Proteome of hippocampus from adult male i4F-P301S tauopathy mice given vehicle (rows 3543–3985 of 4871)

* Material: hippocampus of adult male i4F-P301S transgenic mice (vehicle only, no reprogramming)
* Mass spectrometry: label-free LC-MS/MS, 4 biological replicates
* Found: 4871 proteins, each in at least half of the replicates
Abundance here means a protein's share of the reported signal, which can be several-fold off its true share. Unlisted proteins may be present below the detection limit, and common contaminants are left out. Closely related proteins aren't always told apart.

Nck-associated protein 1-like (Nckap1l): 8.2 ppm; Exportin-T (Xpot): 8.2 ppm; Protein YIF1B (Yif1b): 8.2 ppm; Phosducin-like protein (Pdcl): 8.2 ppm; Eukaryotic peptide chain release factor GTP-binding subunit ERF3B (Gspt2): 8.2 ppm; Splicing factor 45 (Rbm17): 8.2 ppm; Signal transducer and activator of transcription 2 (Stat2): 8.1 ppm; Tyrosine-protein kinase Fyn (Fyn): 8.1 ppm; Signal peptidase complex catalytic subunit SEC11C (Sec11c): 8.1 ppm; Ig gamma-3 chain C region (P03987): 8.1 ppm, detected in 3 of 4; Mitochondrial import inner membrane translocase subunit Tim17-B (Timm17b): 8.1 ppm; Thioredoxin reductase-like selenoprotein T (Selenot): 8.1 ppm; Neurexin-3 (Nrxn3): 8 ppm; H/ACA ribonucleoprotein complex subunit DKC1 (Dkc1): 8 ppm; Biogenesis of lysosome-related organelles complex 1 subunit 1 (Bloc1s1): 8 ppm; Outer kinetochore KNL1 complex subunit ZWINT (Zwint): 8 ppm; Rho guanine nucleotide exchange factor 17 (Arhgef17): 8 ppm; Peptidyl-prolyl cis-trans isomerase G (Ppig): 8 ppm; E3 ubiquitin-protein ligase RNF25 (Rnf25): 8 ppm; Selenocysteine-specific elongation factor (Eefsec): 8 ppm.
RAS guanyl-releasing protein 1 (Rasgrp1): 8 ppm; Protoporphyrinogen oxidase (Ppox): 7.9 ppm; Importin-11 (Ipo11): 7.9 ppm; Transmembrane and coiled-coil domains protein 1 (Tmcc1): 7.9 ppm; Double-strand-break repair protein rad21 homolog (Rad21): 7.9 ppm; Peptidyl-prolyl cis-trans isomerase NIMA-interacting 4 (Pin4): 7.9 ppm; Zinc transporter ZIP12 (Slc39a12): 7.9 ppm; SUMO-activating enzyme subunit 1 (Sae1): 7.9 ppm; COP9 signalosome complex subunit 7b (Cops7b): 7.9 ppm; DDB1- and CUL4-associated factor 6 (Dcaf6): 7.9 ppm; Zinc finger C2HC domain-containing protein 1A (Zc2hc1a): 7.8 ppm; Tumor necrosis factor alpha-induced protein 8-like protein 3 (Tnfaip8l3): 7.8 ppm; Nck-associated protein 1 (Nckap1): 7.8 ppm; Choline transporter-like protein 2 (Slc44a2): 7.8 ppm; Guanylate-binding protein 2 (Gbp2): 7.8 ppm; TGF-beta-activated kinase 1 and MAP3K7-binding protein 1 (Tab1): 7.8 ppm; Stromal cell-derived factor 2-like protein 1 (Sdf2l1): 7.8 ppm; CDGSH iron-sulfur domain-containing protein 2 (Cisd2): 7.8 ppm; SPARC (Sparc): 7.8 ppm; Small ribosomal subunit protein uS2m (Mrps2): 7.8 ppm.
CCR4-NOT transcription complex subunit 2 (Cnot2): 7.8 ppm; Proteasome assembly chaperone 2 (Psmg2): 7.8 ppm; NADH dehydrogenase [ubiquinone] 1 alpha subcomplex assembly factor 4 (Ndufaf4): 7.8 ppm; StAR-related lipid transfer protein 7, mitochondrial (Stard7): 7.7 ppm; Mothers against decapentaplegic homolog 4 (Smad4): 7.7 ppm; Glutathione S-transferase Mu 3 (Gstm3): 7.7 ppm; TBC1 domain family member 13 (Tbc1d13): 7.7 ppm; Pumilio homolog 1 (Pum1): 7.7 ppm; CAP-Gly domain-containing linker protein 2 (Clip2): 7.7 ppm; Protein arginine N-methyltransferase 8 (Prmt8): 7.7 ppm; Glutathione S-transferase theta-3 (Gstt3): 7.7 ppm; Antigen peptide transporter 2 (Tap2): 7.7 ppm, detected in 3 of 4; Calsyntenin-3 (Clstn3): 7.7 ppm; Sterol-4-alpha-carboxylate 3-dehydrogenase, decarboxylating (Nsdhl): 7.7 ppm; Potassium voltage-gated channel subfamily A member 6 (Kcna6): 7.7 ppm; Protein SCO1 homolog, mitochondrial (Sco1): 7.7 ppm; THO complex subunit 6 homolog (Thoc6): 7.7 ppm; Insulin receptor substrate 2 (Irs2): 7.7 ppm; PDZ domain-containing protein 8 (Pdzd8): 7.7 ppm; Disks large homolog 1 (Dlg1): 7.7 ppm.
Prelamin-A/C (Lmna): 7.7 ppm; Myb-binding protein 1A (Mybbp1a): 7.7 ppm; Calcium/calmodulin-dependent protein kinase type 1B (Pnck): 7.7 ppm; Microsomal glutathione S-transferase 1 (Mgst1): 7.7 ppm; Neuronal cell adhesion molecule (Nrcam): 7.6 ppm; N-alpha-acetyltransferase 20 (Naa20): 7.6 ppm; Transmembrane protein 163 (Tmem163): 7.6 ppm; Cytosolic iron-sulfur assembly component 2B (Ciao2b): 7.6 ppm; Noelin-2 (Olfm2): 7.6 ppm; Inactive tyrosine-protein kinase PEAK1 (Peak1): 7.6 ppm; Guided entry of tail-anchored proteins factor 1 (Get1): 7.6 ppm; CD2-associated protein (Cd2ap): 7.6 ppm; Transducin beta-like protein 2 (Tbl2): 7.6 ppm; High affinity cAMP-specific and IBMX-insensitive 3',5'-cyclic phosphodiesterase 8A (Pde8a): 7.6 ppm, detected in 3 of 4; Mitogen-activated protein kinase kinase kinase 5 (Map3k5): 7.5 ppm; NF-kappa-B inhibitor-interacting Ras-like protein 1 (Nkiras1): 7.5 ppm; Gamma-aminobutyric acid receptor subunit alpha-4 (Gabra4): 7.5 ppm; H(+)/Cl(-) exchange transporter 6 (Clcn6): 7.5 ppm; Apical junction component 1 homolog (Ajm1): 7.5 ppm; Myosin light chain 6B (Myl6b): 7.5 ppm.
TP53-binding protein 1 (Tp53bp1): 7.5 ppm; Calmodulin-regulated spectrin-associated protein 1 (Camsap1): 7.5 ppm; V-type proton ATPase subunit B, kidney isoform (Atp6v1b1): 7.5 ppm; Neutrophil cytosol factor 2 (Ncf2): 7.5 ppm, detected in 3 of 4; Large ribosomal subunit protein mL46 (Mrpl46): 7.5 ppm; Methylmalonic aciduria type A homolog, mitochondrial (Mmaa): 7.5 ppm; CDGSH iron-sulfur domain-containing protein 3, mitochondrial (Cisd3): 7.5 ppm; RUS family member 1 (Rusf1): 7.5 ppm; N-acyl-phosphatidylethanolamine-hydrolyzing phospholipase D (Napepld): 7.5 ppm; Protein PBDC1 (Pbdc1): 7.5 ppm; Splicing factor 3B subunit 5 (Sf3b5): 7.5 ppm; Casein kinase I isoform epsilon (Csnk1e): 7.4 ppm; DENN domain-containing protein 10 (Dennd10): 7.4 ppm; Cleavage stimulation factor subunit 1 (Cstf1): 7.4 ppm; Membrane-bound acylglycerophosphatidylinositol O-acyltransferase MBOAT7 (Mboat7): 7.4 ppm; Synaptic vesicle glycoprotein 2C (Sv2c): 7.4 ppm; Protein phosphatase 1 regulatory subunit 16A (Ppp1r16a): 7.4 ppm; DCN1-like protein 2 (Dcun1d2): 7.4 ppm; CAAX prenyl protease 1 homolog (Zmpste24): 7.4 ppm; Neuroligin-1 (Nlgn1): 7.4 ppm.
Transcription factor BTF3 homolog 4 (Btf3l4): 7.4 ppm; Matrilin-4 (Matn4): 7.4 ppm; Torsin-1A-interacting protein 2 (Tor1aip2): 7.4 ppm; Ras-related protein Rab-9A (Rab9a): 7.4 ppm; Neuroserpin (Serpini1): 7.4 ppm; Golgi SNAP receptor complex member 2 (Gosr2): 7.3 ppm; Oxysterol-binding protein-related protein 10 (Osbpl10): 7.3 ppm; R3H domain-containing protein 2 (R3hdm2): 7.3 ppm; E3 ubiquitin-protein transferase MAEA (Maea): 7.3 ppm; Ubiquitin-conjugating enzyme E2 G2 (Ube2g2): 7.3 ppm; Protein transport protein Sec61 subunit alpha isoform 1 (Sec61a1): 7.3 ppm; G-protein coupled receptor-associated sorting protein 1 (Gprasp1): 7.3 ppm; Protein phosphatase 1 regulatory subunit 14C (Ppp1r14c): 7.3 ppm; MAP/microtubule affinity-regulating kinase 4 (Mark4): 7.3 ppm; Serine/threonine-protein kinase N1 (Pkn1): 7.3 ppm; Cathepsin F (Ctsf): 7.3 ppm; Kelch repeat and BTB domain-containing protein 2 (Kbtbd2): 7.2 ppm; RNA-binding protein 10 (Rbm10): 7.2 ppm; ADP-ribosylation factor-like protein 6 (Arl6): 7.2 ppm; Membrane-associated phosphatidylinositol transfer protein 3 (Pitpnm3): 7.2 ppm.
Actin-binding LIM protein 3 (Ablim3): 7.2 ppm; Ubiquitin-like domain-containing CTD phosphatase 1 (Ublcp1): 7.2 ppm; Retinol dehydrogenase 13 (Rdh13): 7.2 ppm; Testican-1 (Spock1): 7.2 ppm; YTH domain-containing family protein 1 (Ythdf1): 7.2 ppm; Inositol hexakisphosphate and diphosphoinositol-pentakisphosphate kinase 1 (Ppip5k1): 7.2 ppm; Tapasin (Tapbp): 7.2 ppm; Migration and invasion enhancer 1 (Mien1): 7.2 ppm; Immunity-related GTPase family M protein 2 (Irgm2): 7.2 ppm; Zinc finger protein 428 (Znf428): 7.2 ppm; Protein FAM171A2 (Fam171a2): 7.1 ppm; Immunoglobulin kappa chain variable 6-17 (Igkv6-17): 7.1 ppm; Cleavage and polyadenylation specificity factor subunit 1 (Cpsf1): 7.1 ppm; Plectin (Plec): 7.1 ppm; Vesicle-associated membrane protein 3 (Vamp3): 7.1 ppm; 1-phosphatidylinositol 3-phosphate 5-kinase (Pikfyve): 7.1 ppm; Junctophilin-1 (Jph1): 7.1 ppm; Carboxypeptidase Q (Cpq): 7.1 ppm; COX assembly mitochondrial protein 2 homolog (Cmc2): 7.1 ppm; CTP synthase 1 (Ctps1): 7.1 ppm.
Golgi-associated PDZ and coiled-coil motif-containing protein (Gopc): 7.1 ppm; PITH domain-containing protein 1 (Pithd1): 7.1 ppm; Immunoglobulin kappa chain variable 12-41 (Igkv12-41): 7.1 ppm; Tubby protein (Tub): 7.1 ppm; Ankyrin repeat and SAM domain-containing protein 1A (Anks1a): 7.1 ppm, detected in 3 of 4; Pleckstrin homology domain-containing family O member 2 (Plekho2): 7 ppm; Protein phosphatase 1 regulatory subunit 14B (Ppp1r14b): 7 ppm; Ataxin-3 (Atxn3): 7 ppm; Neuronal tyrosine-phosphorylated phosphoinositide-3-kinase adapter 2 (Nyap2): 7 ppm; Ubiquitin-conjugating enzyme E2 Q1 (Ube2q1): 7 ppm; Oxysterol-binding protein 2 (Osbp2): 7 ppm; Charged multivesicular body protein 1B2 (Chmp1b2): 7 ppm; Serine/threonine-protein kinase PAK 5 (Pak5): 7 ppm; Dipeptidyl peptidase 9 (Dpp9): 6.9 ppm; Sodium bicarbonate cotransporter 3 (Slc4a7): 6.9 ppm; General receptor for phosphoinositides 1-associated scaffold protein (Tamalin): 6.9 ppm; Tyrosine-protein kinase JAK1 (Jak1): 6.9 ppm; Small ribosomal subunit protein mS35 (Mrps35): 6.9 ppm; Testis-specific Y-encoded-like protein 4 (Tspyl4): 6.9 ppm; CAP-Gly domain-containing linker protein 3 (Clip3): 6.9 ppm.
Beta-glucuronidase (Gusb): 6.9 ppm; Cleavage stimulation factor subunit 3 (Cstf3): 6.9 ppm; Purine-rich element-binding protein gamma (Purg): 6.9 ppm; Probable aminopeptidase NPEPL1 (Npepl1): 6.9 ppm; Mitochondrial intermembrane space import and assembly protein 40 (Chchd4): 6.9 ppm; Calcium-binding protein 39-like (Cab39l): 6.9 ppm; Janus kinase and microtubule-interacting protein 1 (Jakmip1): 6.9 ppm; Calponin-1 (Cnn1): 6.9 ppm, detected in 3 of 4; Inhibitor of nuclear factor kappa-B kinase subunit beta (Ikbkb): 6.9 ppm; Activity-regulated cytoskeleton-associated protein (Arc): 6.8 ppm; Tyrosine--tRNA ligase, mitochondrial (Yars2): 6.8 ppm; RNA polymerase II subunit A C-terminal domain phosphatase (Ctdp1): 6.8 ppm; Cytoplasmic tRNA 2-thiolation protein 2 (Ctu2): 6.8 ppm; Serine/threonine-protein kinase SMG1 (Smg1): 6.8 ppm; Ubiquitin-conjugating enzyme E2 G1 (Ube2g1): 6.8 ppm; Anaphase-promoting complex subunit CDC26 (Cdc26): 6.8 ppm; Coronin-6 (Coro6): 6.8 ppm; Serine/threonine-protein kinase 4 (Stk4): 6.8 ppm; Cytoplasmic dynein 2 intermediate chain 2 (Dync2i2): 6.8 ppm; Phytanoyl-CoA dioxygenase domain-containing protein 1 (Phyhd1): 6.8 ppm.
Inter alpha-trypsin inhibitor, heavy chain 4 (Itih4): 6.8 ppm; WASH complex subunit 5 (Washc5): 6.8 ppm; BTB/POZ domain-containing protein KCTD8 (Kctd8): 6.8 ppm; Lys-63-specific deubiquitinase BRCC36 (Brcc3): 6.8 ppm; Replication protein A 32 kDa subunit (Rpa2): 6.8 ppm; Thyrotropin-releasing hormone-degrading ectoenzyme (Trhde): 6.7 ppm; Ran-binding protein 9 (Ranbp9): 6.7 ppm; Peripherin (Prph): 6.7 ppm; High mobility group protein B2 (Hmgb2): 6.7 ppm; Large ribosomal subunit protein mL48 (Mrpl48): 6.7 ppm; Retinol dehydrogenase 11 (Rdh11): 6.7 ppm; Cyclin-dependent kinase 11B (Cdk11b): 6.7 ppm; TSC22 domain family protein 2 (Tsc22d2): 6.7 ppm; Kinesin-like protein KIFC2 (Kifc2): 6.7 ppm; PH and SEC7 domain-containing protein 1 (Psd): 6.7 ppm; Superkiller complex protein 3 (Skic3): 6.7 ppm; PRELI domain containing protein 3A (Prelid3a): 6.7 ppm; Calcium/calmodulin-dependent protein kinase kinase 2 (Camkk2): 6.7 ppm; Cytoplasmic polyadenylation element-binding protein 2 (Cpeb2): 6.7 ppm; Spermatogenesis-associated protein 2-like protein (Spata2l): 6.7 ppm.
Connector enhancer of kinase suppressor of ras 2 (Cnksr2): 6.7 ppm; Diphosphoinositol polyphosphate phosphohydrolase 2 (Nudt4): 6.6 ppm; AP-1 complex subunit sigma-2 (Ap1s2): 6.6 ppm; Probable proline--tRNA ligase, mitochondrial (Pars2): 6.6 ppm; Arginine-hydroxylase NDUFAF5, mitochondrial (Ndufaf5): 6.6 ppm; Taperin (Tprn): 6.6 ppm; Nuclear envelope pore membrane protein POM 121 (Pom121): 6.6 ppm, detected in 3 of 4; Alpha-methylacyl-CoA racemase (Amacr): 6.6 ppm; WD repeat-containing protein 18 (Wdr18): 6.6 ppm; Phosphatase and actin regulator 3 (Phactr3): 6.6 ppm; Protein FAM151B (Fam151b): 6.6 ppm; Allograft inflammatory factor 1-like (Aif1l): 6.6 ppm; HCLS1-associated protein X-1 (Hax1): 6.6 ppm; Serine/threonine-protein kinase 25 (Stk25): 6.6 ppm; Peroxisomal carnitine O-octanoyltransferase (Crot): 6.6 ppm; Cytohesin-3 (Cyth3): 6.5 ppm; Phospholipid-transporting ATPase IB (Atp8a2): 6.5 ppm; Ubiquitin-associated domain-containing protein 1 (Ubac1): 6.5 ppm; Glypican-5 (Gpc5): 6.5 ppm, detected in 3 of 4; PiggyBac transposable element-derived protein 5 (Pgbd5): 6.5 ppm.
Ly6/PLAUR domain-containing protein 1 (Lypd1): 6.5 ppm; Protein Smaug homolog 2 (Samd4b): 6.5 ppm; Cystathionine gamma-lyase (Cth): 6.5 ppm; Hexokinase-3 (Hk3): 6.5 ppm; BLOC-1-related complex subunit 8 (Borcs8): 6.5 ppm; A-kinase anchor protein 10, mitochondrial (Akap10): 6.4 ppm; Son of sevenless homolog 1 (Sos1): 6.4 ppm; Ribosome biogenesis protein WDR12 (Wdr12): 6.4 ppm; Tyrosine-protein phosphatase non-receptor type 3 (Ptpn3): 6.4 ppm; Small ribosomal subunit protein uS5m (Mrps5): 6.4 ppm; Tyrosine-protein kinase Yes (Yes1): 6.4 ppm; Large ribosomal subunit protein mL64 (Gadd45gip1): 6.4 ppm; Phosducin-like protein 3 (Pdcl3): 6.4 ppm; Abscission/NoCut checkpoint regulator (Zfyve19): 6.4 ppm; Ubiquinol-cytochrome c reductase complex assembly factor 1 (Uqcc1): 6.4 ppm; Sorting nexin-7 (Snx7): 6.4 ppm; Aryl hydrocarbon receptor nuclear translocator 2 (Arnt2): 6.4 ppm; Mitochondrial transcription rescue factor 1 (Mtres1): 6.4 ppm; T-box brain protein 1 (Tbr1): 6.4 ppm, detected in 3 of 4; BAG family molecular chaperone regulator 2 (Bag2): 6.3 ppm.
Pleckstrin homology domain-containing family A member 6 (Plekha6): 6.3 ppm; Ciliary neurotrophic factor receptor subunit alpha (Cntfr): 6.3 ppm; Probable E3 ubiquitin-protein ligase IRF2BPL (Irf2bpl): 6.3 ppm; Protein Njmu-R1 (Q9CYI0): 6.3 ppm; Dolichyl-diphosphooligosaccharide--protein glycosyltransferase subunit TUSC3 (Tusc3): 6.3 ppm; Small ribosomal subunit protein mS25 (Mrps25): 6.2 ppm; Dendrin (Ddn): 6.2 ppm; A-kinase anchor protein 8-like (Akap8l): 6.2 ppm; A-type potassium channel modulatory protein KCNIP2 (Kcnip2): 6.2 ppm; Adenylate cyclase type 3 (Adcy3): 6.2 ppm; Protein FAM98A (Fam98a): 6.2 ppm; E3 ubiquitin-protein ligase makorin-2 (Mkrn2): 6.2 ppm; PDZ and LIM domain protein 2 (Pdlim2): 6.2 ppm, detected in 3 of 4; Coiled-coil-helix-coiled-coil-helix domain-containing protein 5 (Chchd5): 6.2 ppm; 1-phosphatidylinositol 4,5-bisphosphate phosphodiesterase gamma-2 (Plcg2): 6.2 ppm; DnaJ homolog subfamily C member 24 (Dnajc24): 6.2 ppm; Histidine-rich glycoprotein (Hrg): 6.2 ppm; Netrin receptor DCC (Dcc): 6.2 ppm; Chloride channel protein 2 (Clcn2): 6.2 ppm; Nestin (Nes): 6.1 ppm, detected in 3 of 4.
Golgi-resident adenosine 3',5'-bisphosphate 3'-phosphatase (Bpnt2): 6.1 ppm; Diacylglycerol kinase eta (Dgkh): 6.1 ppm; Cytochrome c oxidase assembly protein COX20, mitochondrial (Cox20): 6.1 ppm; Epithelial discoidin domain-containing receptor 1 (Ddr1): 6.1 ppm, detected in 2 of 4; Coiled-coil domain-containing protein 9 (Ccdc9): 6.1 ppm; Rho guanine nucleotide exchange factor 10 (Arhgef10): 6.1 ppm; Histone deacetylase 4 (Hdac4): 6.1 ppm; Gamma-aminobutyric acid receptor subunit alpha-5 (Gabra5): 6.1 ppm; Triple QxxK/R motif-containing protein (Triqk): 6.1 ppm; PC4 and SFRS1-interacting protein (Psip1): 6.1 ppm; Olfactory marker protein (Omp): 6 ppm; Charged multivesicular body protein 7 (Chmp7): 6 ppm; Disks large homolog 4 (Dlg4): 6 ppm; Allograft inflammatory factor 1 (Aif1): 6 ppm; Paxillin (Pxn): 6 ppm; E3 ubiquitin-protein ligase MIB1 (Mib1): 6 ppm; Peroxisomal targeting signal 1 receptor (Pex5): 6 ppm; Roundabout homolog 2 (Robo2): 6 ppm; Xanthine dehydrogenase/oxidase (Xdh): 6 ppm; Histone H1.5 (H1-5): 6 ppm.
Elongator complex protein 5 (Elp5): 5.9 ppm; Ankyrin repeat domain-containing protein 34B (Ankrd34b): 5.9 ppm; Acyl-coenzyme A thioesterase 8 (Acot8): 5.9 ppm; Glutathione S-transferase theta-2 (Gstt2): 5.9 ppm; Zinc finger FYVE domain-containing protein 21 (Zfyve21): 5.9 ppm; Cleavage stimulation factor subunit 2 tau variant (Cstf2t): 5.9 ppm; UBX domain-containing protein 4 (Ubxn4): 5.9 ppm; Actin-histidine N-methyltransferase (Setd3): 5.9 ppm; Ribosomal protein S6 kinase alpha-1 (Rps6ka1): 5.9 ppm; E3 ubiquitin-protein ligase PPP1R11 (Ppp1r11): 5.9 ppm; Transmembrane protein 106B (Tmem106b): 5.9 ppm; MAM domain-containing glycosylphosphatidylinositol anchor protein 2 (Mdga2): 5.9 ppm; Purkinje cell protein 2 (Pcp2): 5.9 ppm; Vitamin K epoxide reductase complex subunit 1-like protein 1 (Vkorc1l1): 5.9 ppm; Ubiquitin carboxyl-terminal hydrolase 46 (Usp46): 5.9 ppm; E3 ubiquitin-protein ligase RMND5A (Rmnd5a): 5.9 ppm; Nucleoporin p58/p45 (Nup58): 5.9 ppm; Complement factor B (Cfb): 5.9 ppm; FERM domain-containing protein 4A (Frmd4a): 5.9 ppm; HEAT repeat-containing protein 5B (Heatr5b): 5.9 ppm.
Rab9 effector protein with kelch motifs (Rabepk): 5.8 ppm; Signal peptidase complex catalytic subunit SEC11A (Sec11a): 5.8 ppm; Integrin alpha-7 (Itga7): 5.8 ppm; Small ribosomal subunit protein uS7m (Mrps7): 5.8 ppm; FYVE and coiled-coil domain-containing protein 1 (Fyco1): 5.8 ppm; AarF domain-containing protein kinase 1 (Adck1): 5.8 ppm; Mechanosensitive cation channel TMEM63B (Tmem63b): 5.8 ppm; Protein disulfide isomerase Creld2 (Creld2): 5.8 ppm; Lumican (Lum): 5.8 ppm, detected in 3 of 4; Protein lifeguard 2 (Faim2): 5.8 ppm; Metal transporter CNNM1 (Cnnm1): 5.8 ppm; Transforming acidic coiled-coil-containing protein 1 (Tacc1): 5.8 ppm; Roundabout homolog 1 (Robo1): 5.8 ppm; Tudor domain-containing protein 7 (Tdrd7): 5.8 ppm; Zinc transporter ZIP6 (Slc39a6): 5.8 ppm; Small ribosomal subunit protein bS21m (Mrps21): 5.8 ppm; Exosome complex component RRP45 (Exosc9): 5.8 ppm; Biglycan (Bgn): 5.8 ppm; Beta-arrestin-2 (Arrb2): 5.8 ppm; Solute carrier family 23 member 2 (Slc23a2): 5.8 ppm.
TBC1 domain family member 8B (Tbc1d8b): 5.7 ppm; Pre-mRNA-processing factor 6 (Prpf6): 5.7 ppm; Translation initiation factor eIF2B subunit beta (Eif2b2): 5.7 ppm; Brain mitochondrial carrier protein 1 (Slc25a14): 5.7 ppm; Ig lambda-1 chain C region (P01843): 5.7 ppm; Elongator complex protein 2 (Elp2): 5.7 ppm; Prostaglandin-H2 D-isomerase (Ptgds): 5.7 ppm; Translation initiation factor eIF2B subunit alpha (Eif2b1): 5.7 ppm; EEF1A lysine methyltransferase 1 (Eef1akmt1): 5.7 ppm; Very-long-chain (3R)-3-hydroxyacyl-CoA dehydratase 2 (Hacd2): 5.7 ppm; Large ribosomal subunit protein mL40 (Mrpl40): 5.7 ppm; Transcription elongation regulator 1 (Tcerg1): 5.7 ppm; Atlastin-3 (Atl3): 5.7 ppm; Noelin-3 (Olfm3): 5.6 ppm; APC membrane recruitment protein 2 (Amer2): 5.6 ppm; STE20-related kinase adapter protein alpha (Strada): 5.6 ppm; Large ribosomal subunit protein bL28m (Mrpl28): 5.6 ppm; Interleukin enhancer-binding factor 3 (Ilf3): 5.6 ppm; Protein PML (Pml): 5.6 ppm; RNA-binding protein 15 (Rbm15): 5.6 ppm.
H-2 class I histocompatibility antigen, Q10 alpha chain (H2-Q10): 5.6 ppm; Plasma protease C1 inhibitor (Serping1): 5.6 ppm, detected in 3 of 4; Vesicle-associated membrane protein 4 (Vamp4): 5.6 ppm; Vacuolar protein sorting-associated protein 37B (Vps37b): 5.6 ppm; Myelin-associated glycoprotein (Mag): 5.6 ppm; ATP-dependent translocase ABCB1 (Abcb1a): 5.6 ppm; Interferon-induced, double-stranded RNA-activated protein kinase (Eif2ak2): 5.6 ppm; XK-related protein 4 (Xkr4): 5.6 ppm; Enhancer of mRNA-decapping protein 3 (Edc3): 5.6 ppm; Autophagy-related protein 16-1 (Atg16l1): 5.6 ppm; Synaptotagmin-6 (Syt6): 5.6 ppm, detected in 3 of 4; Transmembrane protein 94 (Tmem94): 5.6 ppm; Zinc finger E-box-binding homeobox 2 (Zeb2): 5.5 ppm; E3 ubiquitin-protein ligase RNF123 (Rnf123): 5.5 ppm; SH2B adapter protein 1 (Sh2b1): 5.5 ppm; Mitogen-activated protein kinase kinase kinase kinase 5 (Map4k5): 5.5 ppm; Collagen alpha-1(I) chain (Col1a1): 5.5 ppm; Protein phosphatase Slingshot homolog 3 (Ssh3): 5.5 ppm; Spindlin-1 (Spin1): 5.5 ppm; Mitotic-spindle organizing protein 2 (Mzt2): 5.5 ppm.
5'-AMP-activated protein kinase subunit gamma-1 (Prkag1): 5.5 ppm; Apolipoprotein C-I (Apoc1): 5.5 ppm; Ras association domain-containing protein 2 (Rassf2): 5.5 ppm; Ras-related GTP-binding protein C (Rragc): 5.5 ppm; Seizure 6-like protein 2 (Sez6l2): 5.5 ppm; Conserved oligomeric Golgi complex subunit 6 (Cog6): 5.4 ppm; Metabotropic glutamate receptor 1 (Grm1): 5.4 ppm; Interferon regulatory factor 3 (Irf3): 5.4 ppm; GRB10-interacting GYF protein 1 (Gigyf1): 5.4 ppm; Ribosome quality control complex subunit TCF25 (Tcf25): 5.4 ppm; Syntaxin-binding protein 5-like (Stxbp5l): 5.4 ppm; Myotubularin-related protein 12 (Mtmr12): 5.4 ppm; Transmembrane emp24 domain-containing protein 5 (Tmed5): 5.4 ppm; Exosome complex component RRP41 (Exosc4): 5.4 ppm; NT-3 growth factor receptor (Ntrk3): 5.4 ppm; Serine/threonine-protein phosphatase 2A 55 kDa regulatory subunit B gamma isoform (Ppp2r2c): 5.4 ppm; PTB-containing, cubilin and LRP1-interacting protein (Pid1): 5.4 ppm; Ubiquitin-associated domain-containing protein 2 (Ubac2): 5.3 ppm; MAP7 domain-containing protein 2 (Map7d2): 5.3 ppm; Mitotic-spindle organizing protein 1 (Mzt1): 5.3 ppm.
Single-stranded DNA-binding protein, mitochondrial (Ssbp1): 5.3 ppm; 2-hydroxyacyl-CoA lyase 2 (Ilvbl): 5.3 ppm; Ubiquitin-like protein 7 (Ubl7): 5.3 ppm; OTU domain-containing protein 7B (Otud7b): 5.3 ppm; Aldehyde dehydrogenase family 16 member A1 (Aldh16a1): 5.3 ppm; Reticulon-4 receptor-like 2 (Rtn4rl2): 5.3 ppm; Carbonic anhydrase 5B, mitochondrial (Ca5b): 5.3 ppm; ADP-ribosyl cyclase/cyclic ADP-ribose hydrolase 1 (Cd38): 5.3 ppm; High affinity cAMP-specific and IBMX-insensitive 3',5'-cyclic phosphodiesterase 8B (Pde8b): 5.3 ppm; Dephospho-CoA kinase domain-containing protein (Dcakd): 5.3 ppm; Matrix-remodeling-associated protein 7 (Mxra7): 5.3 ppm; Interleukin-6 receptor subunit beta (Il6st): 5.3 ppm; RNA-binding protein 26 (Rbm26): 5.3 ppm; VIP peptides (Vip): 5.3 ppm, detected in 3 of 4; F-box only protein 6 (Fbxo6): 5.3 ppm; GPI-anchor transamidase component GPAA1 (Gpaa1): 5.2 ppm; E3 ubiquitin-protein ligase RNF34 (Rnf34): 5.2 ppm; Adhesion G protein-coupled receptor A1 (Adgra1): 5.2 ppm; Alpha-parvin (Parva): 5.2 ppm; Formin-binding protein 1-like (Fnbp1l): 5.2 ppm.
Cerebellar degeneration-related protein 2-like (Cdr2l): 5.2 ppm; Complex III assembly factor LYRM7 (Lyrm7): 5.2 ppm; Regulator of nonsense transcripts 2 (Upf2): 5.2 ppm; Fibromodulin (Fmod): 5.2 ppm, detected in 2 of 4; Methyltransferase HEMK2 (Hemk2): 5.1 ppm; Protein phosphatase 1 regulatory subunit 3G (Ppp1r3g): 5.1 ppm; E3 UFM1-protein ligase 1 (Ufl1): 5.1 ppm; Protein sprouty homolog 2 (Spry2): 5.1 ppm; Lysosomal acid glucosylceramidase (Gba1): 5.1 ppm; Gamma-aminobutyric acid receptor-associated protein-like 1 (Gabarapl1): 5.1 ppm; Beta-crystallin B1 (Crybb1): 5.1 ppm; Zinc finger CCCH domain-containing protein 14 (Zc3h14): 5.1 ppm; Large ribosomal subunit protein bL19m (Mrpl19): 5 ppm; Casein kinase I isoform delta (Csnk1d): 5 ppm; Acyl-CoA (8-3)-desaturase (Fads1): 5 ppm; G protein-coupled receptor kinase 3 (Grk3): 5 ppm; H/ACA ribonucleoprotein complex subunit 3 (Nop10): 5 ppm; La-related protein 6 (Larp6): 5 ppm; Lysosome-associated membrane glycoprotein 5 (Lamp5): 5 ppm; Probable N-acetyltransferase 14 (Nat14): 5 ppm.
Activator of 90 kDa heat shock protein ATPase homolog 2 (Ahsa2): 5 ppm; von Willebrand factor A domain-containing protein 8 (Vwa8): 5 ppm; Tropomyosin alpha-1 chain (Tpm1): 5 ppm; Acyl-CoA:lysophosphatidylglycerol acyltransferase 1 (Lpgat1): 5 ppm; YTH domain-containing family protein 2 (Ythdf2): 5 ppm; Interferon-induced transmembrane protein 3 (Ifitm3): 5 ppm; Thrombospondin-4 (Thbs4): 5 ppm; Gamma-aminobutyric acid receptor subunit alpha-3 (Gabra3): 5 ppm; Protein phosphatase 1 regulatory subunit 12A (Ppp1r12a): 5 ppm; ATP-binding cassette sub-family A member 2 (Abca2): 5 ppm; Mitogen-activated protein kinase kinase kinase 7 (Map3k7): 5 ppm; Serine/threonine-protein phosphatase 6 regulatory ankyrin repeat subunit B (Ankrd44): 5 ppm; Protein C19orf12 homolog (Q8WUR0): 4.9 ppm; Prostaglandin F2 receptor negative regulator (Ptgfrn): 4.9 ppm; SRA stem-loop-interacting RNA-binding protein, mitochondrial (Slirp): 4.9 ppm; Junctional adhesion molecule B (Jam2): 4.9 ppm; Lysosomal acid lipase/cholesteryl ester hydrolase (Lipa): 4.9 ppm; CTP synthase 2 (Ctps2): 4.9 ppm; T-complex protein 1 subunit zeta-2 (Cct6b): 4.9 ppm; Ganglioside-induced differentiation-associated protein 2 (Gdap2): 4.9 ppm.
Progestin and adipoQ receptor family member 4 (Paqr4): 4.9 ppm; Phospholipid phosphatase-related protein type 3 (Plppr3): 4.9 ppm; Gasdermin-D (Gsdmd): 4.9 ppm.